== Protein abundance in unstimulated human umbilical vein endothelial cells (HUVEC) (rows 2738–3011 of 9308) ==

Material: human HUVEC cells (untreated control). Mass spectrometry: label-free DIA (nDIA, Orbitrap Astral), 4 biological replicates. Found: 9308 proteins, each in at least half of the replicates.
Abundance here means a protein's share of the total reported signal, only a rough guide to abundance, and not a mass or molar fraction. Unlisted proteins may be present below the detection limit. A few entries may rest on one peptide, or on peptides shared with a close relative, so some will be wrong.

2738. ATP2B1 Plasma membrane calcium-transporting ATPase 1 [P20020]  49 ppm
2739. RAP1A Ras-related protein Rap-1A [P62834]  49 ppm
2740. BAIAP2 BAR/IMD domain-containing adapter protein 2 [Q9UQB8]  49 ppm
2741. CRELD2 Protein disulfide isomerase CRELD2 [Q6UXH1]  49 ppm
2742. MAVS Mitochondrial antiviral-signaling protein [Q7Z434]  49 ppm
2743. AACS Acetoacetyl-CoA synthetase [Q86V21]  49 ppm
2744. LTBP1 Latent-transforming growth factor beta-binding protein 1 [Q14766]  49 ppm
2745. RBM34 RNA-binding protein 34 [P42696]  49 ppm
2746. SYNJ2 Synaptojanin-2 [O15056]  49 ppm
2747. CYB5A Cytochrome b5 [P00167]  49 ppm
2748. MMUT Methylmalonyl-CoA mutase, mitochondrial [P22033]  49 ppm
2749. VPS52 Vacuolar protein sorting-associated protein 52 homolog [Q8N1B4]  49 ppm
2750. ITSN1 Intersectin-1 [Q15811]  49 ppm
2751. ARHGEF7 Rho guanine nucleotide exchange factor 7 [Q14155]  49 ppm
2752. AFDN Afadin [P55196]  49 ppm
2753. LIG3 DNA ligase 3 [P49916]  49 ppm
2754. PUS7 Pseudouridylate synthase 7 homolog [Q96PZ0]  49 ppm
2755. TGFB2 Transforming growth factor beta-2 proprotein [P61812]  49 ppm
2756. WLS Protein wntless homolog [Q5T9L3]  49 ppm
2757. USP47 Ubiquitin carboxyl-terminal hydrolase 47 [Q96K76]  49 ppm
2758. VPS45 Vacuolar protein sorting-associated protein 45 [Q9NRW7]  49 ppm
2759. NCBP2 Nuclear cap-binding protein subunit 2 [P52298]  49 ppm
2760. RCN3 Reticulocalbin-3 [Q96D15]  49 ppm
2761. MRPL9 Large ribosomal subunit protein bL9m [Q9BYD2]  49 ppm
2762. RMDN1 Regulator of microtubule dynamics protein 1 [Q96DB5]  49 ppm
2763. GPN1 GPN-loop GTPase 1 [Q9HCN4]  49 ppm
2764. UCK2 Uridine-cytidine kinase 2 [Q9BZX2]  49 ppm
2765. ZC3H14 Zinc finger CCCH domain-containing protein 14 [Q6PJT7]  49 ppm
2766. TLN2 Talin-2 [Q9Y4G6]  49 ppm
2767. ADGB Androglobin [Q8N7X0]  49 ppm
2768. RIGI Antiviral innate immune response receptor RIG-I [O95786]  49 ppm
2769. CTTNBP2NL CTTNBP2 N-terminal-like protein [Q9P2B4]  49 ppm
2770. FLYWCH1 FLYWCH-type zinc finger-containing protein 1 [Q4VC44]  49 ppm
2771. PPP4R3A Serine/threonine-protein phosphatase 4 regulatory subunit 3A [Q6IN85]  49 ppm
2772. SCPEP1 Retinoid-inducible serine carboxypeptidase [Q9HB40]  48 ppm
2773. DOCK1 Dedicator of cytokinesis protein 1 [Q14185]  48 ppm
2774. MKI67 Proliferation marker protein Ki-67 [P46013]  48 ppm
2775. HECTD4 Probable E3 ubiquitin-protein ligase HECTD4 [Q9Y4D8]  48 ppm
2776. SRPK2 SRSF protein kinase 2 [P78362]  48 ppm
2777. NT5C2 Cytosolic purine 5'-nucleotidase [P49902]  48 ppm
2778. RRM2B Ribonucleoside-diphosphate reductase subunit M2 B [Q7LG56]  48 ppm
2779. SAMHD1 Deoxynucleoside triphosphate triphosphohydrolase SAMHD1 [Q9Y3Z3]  48 ppm
2780. NFKB1 Nuclear factor NF-kappa-B p105 subunit [P19838]  48 ppm
2781. PHLDB2 Pleckstrin homology-like domain family B member 2 [Q86SQ0]  48 ppm
2782. PAM16 Mitochondrial import inner membrane translocase subunit TIM16 [Q9Y3D7]  48 ppm
2783. GNG5 Guanine nucleotide-binding protein G(I)/G(S)/G(O) subunit gamma-5 [P63218]  48 ppm
2784. ABI2 Abl interactor 2 [Q9NYB9]  48 ppm
2785. KIAA1191 Putative monooxygenase p33MONOX [Q96A73]  48 ppm
2786. NIT1 Deaminated glutathione amidase [Q86X76]  48 ppm
2787. MORF4L2 Mortality factor 4-like protein 2 [Q15014]  48 ppm
2788. RAB3GAP1 Rab3 GTPase-activating protein catalytic subunit [Q15042]  48 ppm
2789. AAK1 AP2-associated protein kinase 1 [Q2M2I8]  48 ppm
2790. CDK7 Cyclin-dependent kinase 7 [P50613]  48 ppm
2791. UBE3C Ubiquitin-protein ligase E3C [Q15386]  48 ppm
2792. IFT27 Intraflagellar transport protein 27 homolog [Q9BW83]  48 ppm
2793. CPS1 Carbamoyl-phosphate synthase [ammonia], mitochondrial [P31327]  48 ppm
2794. MKKS Alternative protein MKKS [Q9HB66]  48 ppm
2795. PTPN23 Tyrosine-protein phosphatase non-receptor type 23 [Q9H3S7]  48 ppm
2796. TBC1D5 TBC1 domain family member 5 [Q92609]  48 ppm
2797. HECW2 E3 ubiquitin-protein ligase HECW2 [Q9P2P5]  48 ppm
2798. TDRD15 Tudor domain-containing protein 15 [B5MCY1]  48 ppm
2799. KIF1C Kinesin-like protein KIF1C [O43896]  48 ppm
2800. YME1L1 ATP-dependent zinc metalloprotease YME1L1 [Q96TA2]  48 ppm
2801. ACY1 Aminoacylase-1 [Q03154]  48 ppm
2802. ASL Argininosuccinate lyase [P04424]  48 ppm
2803. CDC27 Cell division cycle protein 27 homolog [P30260]  48 ppm
2804. EPN1 Epsin-1 [Q9Y6I3]  48 ppm
2805. AFG2A ATPase family gene 2 protein homolog A [Q8NB90]  48 ppm
2806. MRPL40 Large ribosomal subunit protein mL40 [Q9NQ50]  48 ppm
2807. EMC3 ER membrane protein complex subunit 3 [Q9P0I2]  48 ppm
2808. PHLDB1 Pleckstrin homology-like domain family B member 1 [Q86UU1]  48 ppm
2809. WDR12 Ribosome biogenesis protein WDR12 [Q9GZL7]  48 ppm
2810. ARMC8 Armadillo repeat-containing protein 8 [Q8IUR7]  48 ppm
2811. PDHX Pyruvate dehydrogenase protein X component, mitochondrial [O00330]  48 ppm
2812. MAK16 Protein MAK16 homolog [Q9BXY0]  48 ppm
2813. MCCC2 Methylcrotonoyl-CoA carboxylase beta chain, mitochondrial [Q9HCC0]  48 ppm
2814. PELO Protein pelota homolog [Q9BRX2]  48 ppm
2815. ERAP2 Endoplasmic reticulum aminopeptidase 2 [Q6P179]  48 ppm
2816. SH3BP4 SH3 domain-binding protein 4 [Q9P0V3]  48 ppm
2817. P3H4 Endoplasmic reticulum protein SC65 [Q92791]  48 ppm
2818. PIK3C3 Phosphatidylinositol 3-kinase catalytic subunit type 3 [Q8NEB9]  48 ppm
2819. RAVER1 Ribonucleoprotein PTB-binding 1 [Q8IY67]  48 ppm
2820. PTPRF Receptor-type tyrosine-protein phosphatase F [P10586]  48 ppm
2821. GM2A Ganglioside GM2 activator [P17900]  47 ppm
2822. ALG2 Alpha-1,3/1,6-mannosyltransferase ALG2 [Q9H553]  47 ppm
2823. AP1S1 AP-1 complex subunit sigma-1A [P61966]  47 ppm
2824. CMC1 COX assembly mitochondrial protein homolog [Q7Z7K0]  47 ppm
2825. PPP2R5E Serine/threonine-protein phosphatase 2A 56 kDa regulatory subunit epsilon isoform [Q16537]  47 ppm
2826. CLPTM1 Putative lipid scramblase CLPTM1 [O96005]  47 ppm
2827. ABR Active breakpoint cluster region-related protein [Q12979]  47 ppm
2828. RPS19BP1 Active regulator of SIRT1 [Q86WX3]  47 ppm
2829. CRAT Carnitine O-acetyltransferase [P43155]  47 ppm
2830. ATAD3B ATPase family AAA domain-containing protein 3B [Q5T9A4]  47 ppm
2831. MRPS10 Small ribosomal subunit protein uS10m [P82664]  47 ppm
2832. CST3 Cystatin-C [P01034]  47 ppm
2833. CRYZL1 Quinone oxidoreductase-like protein 1 [O95825]  47 ppm
2834. ABCC1 Multidrug resistance-associated protein 1 [P33527]  47 ppm
2835. CSNK1A1 Casein kinase I isoform alpha [P48729]  47 ppm
2836. ADD3 Gamma-adducin [Q9UEY8]  47 ppm
2837. KIFBP KIF-binding protein [Q96EK5]  47 ppm
2838. SENP3 Sentrin-specific protease 3 [Q9H4L4]  47 ppm
2839. KPNA6 Importin subunit alpha-7 [O60684]  47 ppm
2840. SHOC2 Leucine-rich repeat protein SHOC-2 [Q9UQ13]  47 ppm
2841. POGLUT3 Protein O-glucosyltransferase 3 [Q7Z4H8]  47 ppm
2842. NELFE Negative elongation factor E [P18615]  47 ppm
2843. PCDH11X Protocadherin-11 X-linked [Q9BZA7]  47 ppm
2844. HSPA14 Heat shock 70 kDa protein 14 [Q0VDF9]  47 ppm
2845. SLC44A1 Choline transporter-like protein 1 [Q8WWI5]  47 ppm
2846. EXOC5 Exocyst complex component 5 [O00471]  47 ppm
2847. GEMIN5 Gem-associated protein 5 [Q8TEQ6]  47 ppm
2848. EDIL3 EGF-like repeat and discoidin I-like domain-containing protein 3 [O43854]  47 ppm
2849. SMIM20 Small integral membrane protein 20 [Q8N5G0]  47 ppm
2850. TTC4 Tetratricopeptide repeat protein 4 [O95801]  47 ppm
2851. PRKAR2B cAMP-dependent protein kinase type II-beta regulatory subunit [P31323]  47 ppm
2852. MECP2 Methyl-CpG-binding protein 2 [P51608]  47 ppm
2853. HDGFL3 Hepatoma-derived growth factor-related protein 3 [Q9Y3E1]  47 ppm
2854. FAM107B Protein FAM107B [Q9H098]  47 ppm
2855. SCOC Short coiled-coil protein [Q9UIL1]  47 ppm
2856. FERMT3 Fermitin family homolog 3 [Q86UX7]  47 ppm
2857. ADAM10 Disintegrin and metalloproteinase domain-containing protein 10 [O14672]  46 ppm
2858. MED15 Mediator of RNA polymerase II transcription subunit 15 [Q96RN5]  46 ppm
2859. SRGAP2 SLIT-ROBO Rho GTPase-activating protein 2 [O75044]  46 ppm
2860. PSME4 Proteasome activator complex subunit 4 [Q14997]  46 ppm
2861. ARRB1 Beta-arrestin-1 [P49407]  46 ppm
2862. DERA Deoxyribose-phosphate aldolase [Q9Y315]  46 ppm
2863. HSDL2 Hydroxysteroid dehydrogenase-like protein 2 [Q6YN16]  46 ppm
2864. CEMIP2 Cell surface hyaluronidase CEMIP2 [Q9UHN6]  46 ppm
2865. SEC24A Protein transport protein Sec24A [O95486]  46 ppm
2866. BST1 ADP-ribosyl cyclase/cyclic ADP-ribose hydrolase 2 [Q10588]  46 ppm
2867. EXOC1 Exocyst complex component 1 [Q9NV70]  46 ppm
2868. FADD FAS-associated death domain protein [Q13158]  46 ppm
2869. PAPOLA Poly(A) polymerase alpha [P51003]  46 ppm
2870. GATAD2B Transcriptional repressor p66-beta [Q8WXI9]  46 ppm
2871. EEF1A2 Elongation factor 1-alpha 2 [Q05639]  46 ppm
2872. GLMN Glomulin [Q92990]  46 ppm
2873. C11orf68 UPF0696 protein C11orf68 [Q9H3H3]  46 ppm
2874. MAN2B1 Lysosomal alpha-mannosidase [O00754]  46 ppm
2875. ANK2 Ankyrin-2 [Q01484]  46 ppm
2876. TSTD1 Thiosulfate:glutathione sulfurtransferase [Q8NFU3]  46 ppm
2877. STXBP1 Syntaxin-binding protein 1 [P61764]  46 ppm
2878. UBXN7 UBX domain-containing protein 7 [O94888]  46 ppm
2879. MFF Mitochondrial fission factor [Q9GZY8]  46 ppm
2880. RBM15 RNA-binding protein 15 [Q96T37]  46 ppm
2881. PRPF38B Pre-mRNA-splicing factor 38B [Q5VTL8]  46 ppm
2882. MRPL21 Large ribosomal subunit protein bL21m [Q7Z2W9]  46 ppm
2883. MRPL24 Large ribosomal subunit protein uL24m [Q96A35]  46 ppm
2884. ADI1 Acireductone dioxygenase [Q9BV57]  46 ppm
2885. TBC1D9B TBC1 domain family member 9B [Q66K14]  46 ppm
2886. ZNF638 Zinc finger protein 638 [Q14966]  46 ppm
2887. EXOSC2 Exosome complex component RRP4 [Q13868]  46 ppm
2888. TMEM205 Transmembrane protein 205 [Q6UW68]  46 ppm
2889. MAPK10 Mitogen-activated protein kinase 10 [P53779]  46 ppm
2890. FAF1 FAS-associated factor 1 [Q9UNN5]  46 ppm
2891. FHIP2A FHF complex subunit HOOK interacting protein 2A [Q5W0V3]  46 ppm
2892. GTF2A1 Transcription initiation factor IIA subunit 1 [P52655]  46 ppm
2893. TBC1D13 TBC1 domain family member 13 [Q9NVG8]  46 ppm
2894. TIMM8A Mitochondrial import inner membrane translocase subunit Tim8 A [O60220]  46 ppm
2895. VIPAS39 Spermatogenesis-defective protein 39 homolog [Q9H9C1]  46 ppm
2896. SPAG7 Sperm-associated antigen 7 [O75391]  45 ppm
2897. MRPS18A Large ribosomal subunit protein mL66 [Q9NVS2]  45 ppm
2898. RPS6KA3 Ribosomal protein S6 kinase alpha-3 [P51812]  45 ppm
2899. YIF1B Protein YIF1B [Q5BJH7]  45 ppm
2900. RABGGTB Geranylgeranyl transferase type-2 subunit beta [P53611]  45 ppm
2901. NDUFS6 NADH dehydrogenase [ubiquinone] iron-sulfur protein 6, mitochondrial [O75380]  45 ppm
2902. OSBPL10 Oxysterol-binding protein-related protein 10 [Q9BXB5]  45 ppm
2903. MRPL16 Large ribosomal subunit protein uL16m [Q9NX20]  45 ppm
2904. PIH1D1 PIH1 domain-containing protein 1 [Q9NWS0]  45 ppm
2905. RILPL1 RILP-like protein 1 [Q5EBL4]  45 ppm
2906. PPP1R10 Serine/threonine-protein phosphatase 1 regulatory subunit 10 [Q96QC0]  45 ppm
2907. ZMPSTE24 CAAX prenyl protease 1 homolog [O75844]  45 ppm
2908. ZFR Zinc finger RNA-binding protein [Q96KR1]  45 ppm
2909. WDR26 WD repeat-containing protein 26 [Q9H7D7]  45 ppm
2910. NDUFA7 NADH dehydrogenase [ubiquinone] 1 alpha subcomplex subunit 7 [O95182]  45 ppm
2911. NOSIP Nitric oxide synthase-interacting protein [Q9Y314]  45 ppm
2912. MIA3 Transport and Golgi organization protein 1 homolog [Q5JRA6]  45 ppm
2913. FKBP15 FK506-binding protein 15 [Q5T1M5]  45 ppm
2914. TP53RK EKC/KEOPS complex subunit TP53RK [Q96S44]  45 ppm
2915. DBR1 Lariat debranching enzyme [Q9UK59]  45 ppm
2916. TBRG4 FAST kinase domain-containing protein 4 [Q969Z0]  45 ppm
2917. TBC1D10B TBC1 domain family member 10B [Q4KMP7]  45 ppm
2918. ZNF326 DBIRD complex subunit ZNF326 [Q5BKZ1]  45 ppm
2919. TRIQK Triple QxxK/R motif-containing protein [Q629K1]  45 ppm
2920. VAV2 Guanine nucleotide exchange factor VAV2 [P52735]  45 ppm
2921. CHCHD1 Small ribosomal subunit protein mS37 [Q96BP2]  45 ppm
2922. ITGB5 Integrin beta-5 [P18084]  45 ppm
2923. TRAPPC4 Trafficking protein particle complex subunit 4 [Q9Y296]  45 ppm
2924. SMARCA1 SWI/SNF-related matrix-associated actin-dependent regulator of chromatin subfamily A member 1 [P28370]  45 ppm
2925. NDUFAF2 NADH dehydrogenase [ubiquinone] 1 alpha subcomplex assembly factor 2 [Q8N183]  45 ppm
2926. APLP2 Amyloid beta precursor like protein 2 [Q06481]  45 ppm
2927. ADISSP Adipose-secreted signaling protein [Q9GZN8]  45 ppm
2928. CLGN Calmegin [O14967]  45 ppm
2929. SNX12 Sorting nexin-12 [Q9UMY4]  45 ppm
2930. NDUFB8 NADH dehydrogenase [ubiquinone] 1 beta subcomplex subunit 8, mitochondrial [O95169]  45 ppm
2931. ENDOD1 Endonuclease domain-containing 1 protein [O94919]  45 ppm
2932. ABHD11 sn-1-specific diacylglycerol lipase ABHD11 [Q8NFV4]  45 ppm
2933. AQR RNA helicase aquarius [O60306]  45 ppm
2934. NEXN Nexilin [Q0ZGT2]  45 ppm
2935. COA3 Cytochrome c oxidase assembly factor 3 homolog, mitochondrial [Q9Y2R0]  45 ppm
2936. ECSCR Endothelial cell-specific chemotaxis regulator [Q19T08]  45 ppm
2937. UTP20 Small subunit processome component 20 homolog [O75691]  45 ppm
2938. BNIP1 Vesicle transport protein SEC20 [Q12981]  45 ppm
2939. UBE2Q2 Ubiquitin-conjugating enzyme E2 Q2 [Q8WVN8]  45 ppm
2940. EMC8 ER membrane protein complex subunit 8 [O43402]  45 ppm
2941. NUP160 Nuclear pore complex protein Nup160 [Q12769]  45 ppm
2942. WIPF2 WAS/WASL-interacting protein family member 2 [Q8TF74]  45 ppm
2943. ASAP1 Arf-GAP with SH3 domain, ANK repeat and PH domain-containing protein 1 [Q9ULH1]  45 ppm
2944. MRPL33 Large ribosomal subunit protein bL33m [O75394]  45 ppm
2945. ASCC3 Activating signal cointegrator 1 complex subunit 3 [Q8N3C0]  44 ppm
2946. AGA N(4)-(beta-N-acetylglucosaminyl)-L-asparaginase [P20933]  44 ppm
2947. BICD2 Protein bicaudal D homolog 2 [Q8TD16]  44 ppm
2948. KPNA4 Importin subunit alpha-3 [O00629]  44 ppm
2949. COMMD4 COMM domain-containing protein 4 [Q9H0A8]  44 ppm
2950. ACSF2 Medium-chain acyl-CoA ligase ACSF2, mitochondrial [Q96CM8]  44 ppm
2951. SEC23B Protein transport protein Sec23B [Q15437]  44 ppm
2952. CHMP7 Charged multivesicular body protein 7 [Q8WUX9]  44 ppm
2953. GMDS GDP-mannose 4,6 dehydratase [O60547]  44 ppm
2954. SYAP1 Synapse-associated protein 1 [Q96A49]  44 ppm
2955. MRPS31 Small ribosomal subunit protein mS31 [Q92665]  44 ppm
2956. ATP7A Copper-transporting ATPase 1 [Q04656]  44 ppm
2957. USP15 Ubiquitin carboxyl-terminal hydrolase 15 [Q9Y4E8]  44 ppm
2958. POLR2A DNA-directed RNA polymerase II subunit RPB1 [P24928]  44 ppm
2959. NAA40 N-alpha-acetyltransferase 40 [Q86UY6]  44 ppm
2960. PIGK GPI-anchor transamidase [Q92643]  44 ppm
2961. SELENOF Selenoprotein F [O60613]  44 ppm
2962. STARD7 StAR-related lipid transfer protein 7, mitochondrial [Q9NQZ5]  44 ppm
2963. PPIC Peptidyl-prolyl cis-trans isomerase C [P45877]  44 ppm
2964. ACSL1 Long-chain-fatty-acid--CoA ligase 1 [P33121]  44 ppm
2965. PEX19 Peroxisomal biogenesis factor 19 [P40855]  44 ppm
2966. CYSTM1 Cysteine-rich and transmembrane domain-containing protein 1 [Q9H1C7]  44 ppm
2967. AVL9 Late secretory pathway protein AVL9 homolog [Q8NBF6]  44 ppm
2968. MGAT1 Alpha-1,3-mannosyl-glycoprotein 2-beta-N-acetylglucosaminyltransferase [P26572]  44 ppm
2969. CHMP5 Charged multivesicular body protein 5 [Q9NZZ3]  44 ppm
2970. EFL1 Elongation factor-like GTPase 1 [Q7Z2Z2]  44 ppm
2971. SEC61B Protein transport protein Sec61 subunit beta [P60468]  44 ppm
2972. PDS5B Sister chromatid cohesion protein PDS5 homolog B [Q9NTI5]  44 ppm
2973. CHUK Inhibitor of nuclear factor kappa-B kinase subunit alpha [O15111]  44 ppm
2974. FTSJ1 tRNA (cytidine(32)/guanosine(34)-2'-O)-methyltransferase [Q9UET6]  44 ppm
2975. CHD7 Chromodomain-helicase-DNA-binding protein 7 [Q9P2D1]  44 ppm
2976. TNS3 Tensin-3 [Q68CZ2]  44 ppm
2977. METTL3 N(6)-adenosine-methyltransferase catalytic subunit METTL3 [Q86U44]  44 ppm
2978. NEU1 Sialidase-1 [Q99519]  44 ppm
2979. PRP4K Serine/threonine-protein kinase PRP4 homolog [Q13523]  44 ppm
2980. DHX36 ATP-dependent DNA/RNA helicase DHX36 [Q9H2U1]  44 ppm
2981. STAM Signal transducing adapter molecule 1 [Q92783]  44 ppm
2982. COIL Coilin [P38432]  44 ppm
2983. SUN1 SUN domain-containing protein 1 [O94901]  44 ppm
2984. LSG1 Large subunit GTPase 1 homolog [Q9H089]  44 ppm
2985. TMED3 Transmembrane emp24 domain-containing protein 3 [Q9Y3Q3]  44 ppm
2986. UBXN4 UBX domain-containing protein 4 [Q92575]  44 ppm
2987. GIMAP1 GTPase IMAP family member 1 [Q8WWP7]  44 ppm
2988. TMEM167A Protein kish-A [Q8TBQ9]  44 ppm
2989. MTA3 Metastasis-associated protein MTA3 [Q9BTC8]  44 ppm
2990. POLR1D DNA-directed RNA polymerases I and III subunit RPAC2 [P0DPB6]  43 ppm
2991. NUP37 Nucleoporin Nup37 [Q8NFH4]  43 ppm
2992. NFYB Nuclear transcription factor Y subunit beta [P25208]  43 ppm
2993. LCLAT1 Lysocardiolipin acyltransferase 1 [Q6UWP7]  43 ppm
2994. BBLN Bublin coiled-coil protein [Q9BUW7]  43 ppm
2995. RPAP3 RNA polymerase II-associated protein 3 [Q9H6T3]  43 ppm
2996. UBE3A Ubiquitin-protein ligase E3A [Q05086]  43 ppm
2997. NDUFAF4 NADH dehydrogenase [ubiquinone] 1 alpha subcomplex assembly factor 4 [Q9P032]  43 ppm
2998. CPT2 Carnitine O-palmitoyltransferase 2, mitochondrial [P23786]  43 ppm
2999. PIK3R4 Phosphoinositide 3-kinase regulatory subunit 4 [Q99570]  43 ppm
3000. C11orf54 Ester hydrolase C11orf54 [Q9H0W9]  43 ppm
3001. NSA2 Ribosome biogenesis protein NSA2 homolog [O95478]  43 ppm
3002. TLE1 Transducin-like enhancer protein 1 [Q04724]  43 ppm
3003. TRAPPC5 Trafficking protein particle complex subunit 5 [Q8IUR0]  43 ppm
3004. UTP18 U3 small nucleolar RNA-associated protein 18 homolog [Q9Y5J1]  43 ppm
3005. IWS1 Protein IWS1 homolog [Q96ST2]  43 ppm
3006. VAMP8 Vesicle-associated membrane protein 8 [Q9BV40]  43 ppm
3007. STK26 Serine/threonine-protein kinase 26 [Q9P289]  43 ppm
3008. HIKESHI Protein Hikeshi [Q53FT3]  43 ppm
3009. NFIA Nuclear factor 1 A-type [Q12857]  43 ppm
3010. MTMR2 Phosphatidylinositol-3,5-bisphosphate 3-phosphatase MTMR2 [Q13614]  43 ppm
3011. KIF9 Kinesin-like protein KIF9 [Q9HAQ2]  43 ppm